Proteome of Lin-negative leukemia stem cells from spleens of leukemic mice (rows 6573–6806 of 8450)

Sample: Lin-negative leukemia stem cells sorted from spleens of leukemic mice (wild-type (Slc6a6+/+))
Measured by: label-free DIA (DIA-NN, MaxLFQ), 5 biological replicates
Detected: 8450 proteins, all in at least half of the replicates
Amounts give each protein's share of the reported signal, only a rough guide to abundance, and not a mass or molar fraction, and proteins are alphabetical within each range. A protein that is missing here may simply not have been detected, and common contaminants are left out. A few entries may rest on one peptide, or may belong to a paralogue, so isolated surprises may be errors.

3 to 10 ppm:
RIKEN cDNA 2700097O09 gene (2700097O09Rik) [Q6PGK3]
Monoacylglycerol lipase ABHD6 (Abhd6) [Q8R2Y0]
Tyrosine-protein kinase ABL2 (Abl2) [Q4JIM5]
ArfGAP with dual PH domains 1 (Adap1) [E9PY16]
Protein argonaute-1 (Ago1) [Q8CJG1]
Ferroptosis suppressor protein 1 (Aifm2) [Q8BUE4]
Adenylate kinase 4, mitochondrial (Ak4) [Q9WUR9]
Cytosolic 10-formyltetrahydrofolate dehydrogenase (Aldh1l1) [Q8R0Y6]
UDP-N-acetylglucosamine transferase subunit ALG13 (Alg13) [Q9D8C3]
Ankyrin repeat domain-containing protein 49 (Ankrd49) [Q8VE42]
AP-5 complex subunit zeta-1 (Ap5z1) [Q3U829]
Amyloid beta precursor like protein 2 (Aplp2) [Q06335]
Rho GTPase-activating protein 23 (Arhgap23) [Q69ZH9]
Arylsulfatase A (Arsa) [P50428]
Arylsulfatase K (Arsk) [Q9D2L1]
Adipocyte-related X-chromosome expressed sequence 1 (Arxes1/Arxes2) [C0HK79]
Cysteine protease ATG4A (Atg4a) [Q8C9S8]
Attractin (Atrn) [Q9WU60]
Ataxin-7-like protein 3 (Atxn7l3) [A2AWT3]
Bridging integrator 3 (Bin3) [Q9JI08]
Baculoviral IAP repeat-containing protein 5 (Birc5) [O70201]
C2 domain-containing protein 3 (C2cd3) [Q52KB6]
Calcium-binding protein 39-like (Cab39l) [Q9DB16]
Calcium/calmodulin-dependent protein kinase type II subunit alpha (Camk2a) [P11798]
Caskin-2 (Caskin2) [Q8VHK1]
Cytidine and dCMP deaminase domain-containing protein 1 (Cdadc1) [Q8BMD5]
Cell division cycle-associated protein 3 (Cdca3) [Q99M54]
Cell surface hyaluronidase (Cemip2) [Q5FWI3]
Centromere protein T (Cenpt) [Q3TJM4]
Centrosomal protein of 152 kDa (Cep152) [A2AUM9]
Centrosomal protein of 44 kDa (Cep44) [Q5HZK1]
Centrosomal protein of 57 kDa (Cep57) [Q8CEE0]
Centrosomal protein of 85 kDa (Cep85) [Q8BMK0]
DNA helicase (Chd3) [B1AR17]
E3 ubiquitin-protein ligase CHFR (Chfr) [Q810L3]
Choline kinase alpha (Chka) [O54804]
C-type lectin domain family 12 member A (Clec12a) [Q504P2]
Cap-specific mRNA (nucleoside-2'-O-)-methyltransferase 2 (Cmtr2) [Q8BWQ4]
Calponin-3 (Cnn3) [Q9DAW9]
Centlein (Cntln) [A2AM05]
E3 ubiquitin-protein ligase COP1 (Cop1) [Q9R1A8]
Cytochrome c oxidase assembly protein COX11, mitochondrial (Cox11) [Q6P8I6]
Cytochrome c oxidase copper chaperone (Cox17) [P56394]
Complexin-2 (Cplx2) [P84086]
Protein disulfide isomerase Creld1 (Creld1) [Q91XD7]
Cryptochrome-2 (Cry2) [Q9R194]
Cytohesin-2 (Cyth2) [P63034]
Cytohesin-4 (Cyth4) [Q80YW0]
Diacylglycerol O-acyltransferase 1 (Dgat1) [Q9Z2A7]
Delta(24)-sterol reductase (Dhcr24) [Q8VCH6]
Distal membrane-arm assembly complex protein 2 (Dmac2) [Q9D7K5]
Dedicator of cytokinesis protein 1 (Dock1) [Q8BUR4]
Protein DOP1B (Dop1b) [Q3UHQ6]
Endothelin-converting enzyme 1 (Ece1) [Q4PZA2]
Eukaryotic translation initiation factor 2-alpha kinase 3 (Eif2ak3) [Q9Z2B5]
Enkurin domain-containing protein 1 (Enkd1) [Q7TSV9]
Ectonucleoside triphosphate diphosphohydrolase 1 (Entpd1) [P55772]
ELKS/Rab6-interacting/CAST family member 1 (Erc1) [Q99MI1]
ETS translocation variant 3 (Etv3) [Q8R4Z4]
Protein EURL homolog (Eurl) [Q9D7G4]
Exostosin-like 2 (Extl2) [Q9ES89]
Fanconi anemia core complex-associated protein 100 (Faap100) [A2ACJ2]
Protein FAM168A (Fam168a) [Q8BGZ2]
Protein FAM185A (Fam185a) [Q7TPD2]
Protein FAM193B (Fam193b) [Q3U2K0]
Fanconi-associated nuclease 1 (Fan1) [Q69ZT1]
F-box DNA helicase 1 (Fbh1) [Q8K2I9]
F-box/SPRY domain-containing protein 1 (Fbxo45) [Q8K3B1]
F-box only protein 46 (Fbxo46) [Q8BG80]
Tyrosine-protein kinase Fgr (Fgr) [P14234]
Polypeptide N-acetylgalactosaminyltransferase 12 (Galnt12) [Q8BGT9]
Polypeptide N-acetylgalactosaminyltransferase 4 (Galnt4) [O08832]
Gigaxonin (Gan) [Q8CA72]
Granule-associated Rac and RHOG effector 1 (Garre1) [Q8C5X1]
Germinal center-associated signaling and motility protein (Gcsam) [Q6RFH4]
Vitamin K-dependent gamma-carboxylase (Ggcx) [Q9QYC7]
N-acetylglucosamine-1-phosphotransferase subunit gamma (Gnptg) [Q6S5C2]
Glycerol-3-phosphate acyltransferase 4 (Gpat4) [Q8K2C8]
HAUS augmin-like complex subunit 1 (Haus1) [Q8BHX1]
Histone deacetylase 8 (Hdac8) [Q8VH37]
Adenosine 5'-monophosphoramidase HINT3 (Hint3) [Q9CPS6]
Biotin--protein ligase (Hlcs) [Q920N2]
HMG box domain-containing 3 (Hmgxb3) [Q6AXF8]
Heme oxygenase 1 (Hmox1) [P14901]
Protein Hook homolog 2 (Hook2) [Q7TMK6]
Homeobox protein Hox-A7 (Hoxa7) [P02830]
4-hydroxyphenylpyruvate dioxygenase-like protein (Hpdl) [Q8K248]
Intraflagellar transport protein 27 homolog (Ift27) [Q9D0P8]
Mitochondrial inner membrane protease subunit 2 (Immp2l) [Q8BPT6]
Inhibitor of growth protein 3 (Ing3) [Q8VEK6]
Inhibitor of growth protein 5 (Ing5) [Q9D8Y8]
Inositol polyphosphate-5-phosphatase A (Inpp5a) [Q7TNC9]
Inositol-tetrakisphosphate 1-kinase (Itpk1) [Q8BYN3]
Inositol-trisphosphate 3-kinase C (Itpkc) [Q7TS72]
Protein ITPRID2 (Itprid2) [Q922B9]
Junctional cadherin 5-associated protein (Jcad) [Q5DTX6]
Potassium channel tetramerisation domain-containing 18 (Kctd18) [E0CZ26]
BTB/POZ domain-containing protein KCTD20 (Kctd20) [Q8CDD8]
Kinesin-associated protein 3 (Kifap3) [P70188]
Kelch-like 5 (Klhl5) [Q6PFE1]
Kelch-like protein 7 (Klhl7) [Q8BUL5]
N-lysine methyltransferase KMT5A (Kmt5a) [Q2YDW7]
Purine nucleoside phosphorylase LACC1 (Lacc1) [Q8BZT9]
Lipopolysaccharide-binding protein (Lbp) [Q61805]
Protein lin-37 homolog (Lin37) [Q9D8N6]
Leucine-rich repeat and calponin homology domain-containing protein 1 (Lrch1) [P62046]
Leucine-rich repeat protein 1 (Lrr1) [D3YY91]
Volume-regulated anion channel subunit LRRC8D (Lrrc8d) [Q8BGR2]
Leucine-zipper-like transcriptional regulator 1 (Lztr1) [Q9CQ33]
Mitogen-activated protein kinase kinase kinase 2 (Map3k2) [Q61083]
Mitogen-activated protein kinase kinase kinase kinase 5 (Map4k5) [Q8BPM2]
Protein N-lysine methyltransferase METTL21A (Mettl21A) [Q9CQL0]
Protein-L-histidine N-pros-methyltransferase (Mettl9) [Q9EPL4]
MLX-interacting protein (Mlxip) [Q2VPU4]
MOB kinase activator 3B (Mob3b) [Q8VE04]
rRNA methyltransferase 2, mitochondrial (Mrm2) [Q9CPY0]
Mitochondrial translation release factor in rescue (Mtrfr) [Q80VP5]
Mitochondrial ubiquitin ligase activator of NFKB 1 (Mul1) [Q8VCM5]
Endonuclease 8-like 3 (Neil3) [Q8K203]
Nuclear factor of activated T-cells, cytoplasmic 3 (Nfatc3) [P97305]
Nuclear factor 1 C-type (Nfic) [P70255]
Nocturnin (Noct) [O35710]
Nuclear receptor subfamily 2 group C member 1 (Nr2c1) [Q505F1]
5'-nucleotidase (Nt5e) [Q61503]
Diphosphoinositol polyphosphate phosphohydrolase 2 (Nudt4) [Q8R2U6]
Nucleoredoxin (Nxn) [P97346]
Calcium release-activated calcium channel protein 1 (Orai1) [Q8BWG9]
H-2 class II histocompatibility antigen, A-U beta chain (P06344)
Prolyl 3-hydroxylase 2 (P3h2) [Q8CG71]
Proton-activated chloride channel (Pacc1) [Q9D771]
4'-phosphopantetheine phosphatase (Pank4) [Q80YV4]
Beta-parvin (Parvb) [Q9ES46]
Poly(rC)-binding protein 3 (Pcbp3) [P57722]
Platelet endothelial cell adhesion molecule (Pecam1) [Q08481]
Acyltransferase PGAP2 (Pgap2) [Q3TQR0]
Membrane-associated phosphatidylinositol transfer protein 1 (Pitpnm1) [O35954]
Centrosomal protein POC5 (Poc5) [Q9DBS8]
DNA polymerase theta (Polq) [Q8CGS6]
Protein O-linked-mannose beta-1,4-N-acetylglucosaminyltransferase 2 (Pomgnt2) [Q8BW41]
Serine/threonine-protein phosphatase 2A regulatory subunit B'' subunit gamma (Ppp2r3c) [Q9JK24]
PR domain zinc finger protein 15 (Prdm15) [E9Q8T2]
Proline and serine-rich protein 1 (Proser1) [Q5PRE5]
Pentatricopeptide repeat-containing protein 1, mitochondrial (Ptcd1) [Q8C2E4]
Securin (Pttg1) [Q9CQJ7]
2-phosphoxylose phosphatase 1 (Pxylp1) [Q8BHA9]
Uncharacterized protein C9orf85 homolog (Q9CQ90)
R3H domain-containing protein 2 (R3hdm2) [Q80TM6]
Ras-related protein Rab-12 (Rab12) [P35283]
Ras-related protein Rab-3A (Rab3a) [P63011]
Rab GTPase-binding effector protein 2 (Rabep2) [Q91WG2]
Rap guanine nucleotide exchange factor (GEF) 1 (Rapgef1) [Q3UHC1]
Retinoblastoma-like protein 2 (Rbl2) [Q64700]
RNA-binding protein 48 (Rbm48) [Q8K2X2]
Rhomboid domain-containing protein 2 (Rhbdd2) [Q8VEK2]
Ribonuclease P protein subunit p21 (Rpp21) [Q8R040]
Ras-related protein R-Ras (Rras) [P10833]
Regulator of telomere elongation helicase 1 (Rtel1) [Q0VGM9]
S100P-binding protein (S100pbp) [Q9D5K4]
Succinate dehydrogenase assembly factor 1, mitochondrial (Sdhaf1) [Q3U276]
SEC14-like protein 1 (Sec14l1) [A8Y5H7]
Antithrombin-III (Serpinc1) [P32261]
Histone-lysine N-methyltransferase SETD5 (Setd5) [Q5XJV7]
Sialoadhesin (Siglec1) [Q62230]
Paired amphipathic helix protein Sin3b (Sin3b) [Q62141]
SIN3-HDAC complex-associated factor (Sinhcaf) [Q8C8M1]
Apoptosis regulatory protein Siva (Siva1) [O54926]
Solute carrier family 25 member 16 (Slc25a16) [Q8C0K5]
Solute carrier family 25 member 36 (Slc25a36) [Q922G0]
Glucose-6-phosphate exchanger SLC37A1 (Slc37a1) [Q8R070]
Solute carrier family 41 member 3 (Slc41a3) [Q921R8]
Sodium/hydrogen exchanger 1 (Slc9a1) [Q61165]
Solute carrier organic anion transporter family member 3A1 (Slco3a1) [Q8R3L5]
Structure-specific endonuclease subunit SLX4 (Slx4) [Q6P1D7]
Suppressor of cytokine signaling 2 (Socs2) [O35717]
Transcription factor SOX-6 (Sox6) [P40645]
Squalene monooxygenase (Sqle) [P52019]
Sulfide:quinone oxidoreductase, mitochondrial (Sqor) [Q9R112]
Sterol regulatory element-binding protein 2 (Srebf2) [Q3U1N2]
Protein phosphatase Slingshot homolog 2 (Ssh2) [Q5SW75]
StAR-related lipid transfer protein 3 (Stard3) [Q61542]
Serine/threonine-protein kinase 16 (Stk16) [O88697]
Serine/threonine-protein kinase 38-like (Stk38l) [Q7TSE6]
Serine/threonine/tyrosine-interacting protein (Styx) [Q60969]
Suppressor of fused homolog (Sufu) [Q9Z0P7]
KICSTOR complex protein SZT2 (Szt2) [A2A9C3]
Transforming acidic coiled-coil-containing protein 2 (Tacc2) [Q9JJG0]
TRAF family member-associated NF-kappa-B activator (Tank) [P70347]
TatD DNase domain-containing 2 (Tatdn2) [B7ZNL9]
Treslin (Ticrr) [Q8BQ33]
Mitochondrial import inner membrane translocase subunit Tim8 A (Timm8a1) [Q9WVA2]
Mitochondrial import inner membrane translocase subunit Tim9 (Timm9) [Q9WV98]
Toll-like receptor 2 (Tlr2) [Q9QUN7]
Transmembrane protein 107 (Tmem107) [Q9CPV0]
Transmembrane protein 128 (Tmem128) [Q9CZB9]
Endosomal/lysosomal proton channel TMEM175 (Tmem175) [Q9CXY1]
Transmembrane protein 177 (Tmem177) [Q8BPE4]
Mitochondrial import receptor subunit TOM22 homolog (Tomm22) [Q9CPQ3]
Tonsoku-like protein (Tonsl) [Q6NZL6]
TNF receptor-associated factor 5 (Traf5) [P70191]
Trem-like transcript 2 protein (Treml2) [Q2LA85]
Transcriptional-regulating factor 1 (Trerf1) [Q8BXJ2]
E3 ubiquitin-protein ligase TRIM41 (Trim41) [Q5NCC3]
Tripartite motif-containing protein 44 (Trim44) [Q9QXA7]
Pseudouridylate synthase TRUB2, mitochondrial (Trub2) [Q91WG3]
Hamartin (Tsc1) [Q9EP53]
Teashirt homolog 1 (Tshz1) [Q5DTH5]
Thiosulfate sulfurtransferase/rhodanese-like domain-containing protein 3 (Tstd3) [Q9D0B5]
Alpha-tocopherol transfer protein-like (Ttpal) [Q9D3D0]
Gamma-tubulin complex component 5 (Tubgcp5) [Q8BKN5]
Ubiquitin-protein ligase E3B (Ube3b) [Q9ES34]
UBX domain-containing protein 2A (Ubxn2a) [Q99KJ0]
Serine/threonine-protein kinase ULK1 (Ulk1) [O70405]
Serine/threonine-protein kinase ULK3 (Ulk3) [Q3U3Q1]
Protein unc-93 homolog B1 (Unc93b1) [Q8VCW4]
Uracil-DNA glycosylase (Ung) [P97931]
U6 snRNA phosphodiesterase 1 (Usb1) [Q91W78]
Ubiquitin carboxyl-terminal hydrolase 22 (Usp22) [Q5DU02]
Ubiquitin carboxyl-terminal hydrolase 42 (Usp42) [B2RQC2]
Ubiquitin carboxyl-terminal hydrolase 45 (Usp45) [Q8K387]
Vacuolar protein sorting-associated protein 37B (Vps37b) [Q8R0J7]
V-type immunoglobulin domain-containing suppressor of T-cell activation (Vsir) [Q9D659]
WD repeat-containing protein 20 (Wdr20) [Q3UWE6]
Zinc finger BED domain-containing protein 4 (Zbed4) [Q80WQ9]
Zinc finger and BTB domain-containing protein 17 (Zbtb17) [Q60821]
Zinc finger and BTB domain-containing protein 45 (Zbtb45) [Q52KG4]
Zinc finger CCHC domain-containing protein 3 (Zcchc3) [Q8BPK2]
Palmitoyltransferase ZDHHC5 (Zdhhc5) [Q8VDZ4]
AN1-type zinc finger protein 3 (Zfand3) [Q497H0]
Zinc finger protein 444 (Zfp444) [Q3TDV8]
Zinc finger protein 84 (Zfp84) [Q9D654]
Zinc finger protein 131 (Znf131) [Q8K3J5]
E3 SUMO-protein ligase ZNF451 (Znf451) [Q8C0P7]
Zinc finger protein 691 (Znf691) [Q3TDE8]
E3 ubiquitin-protein ligase ZNRF2 (Znrf2) [Q71FD5]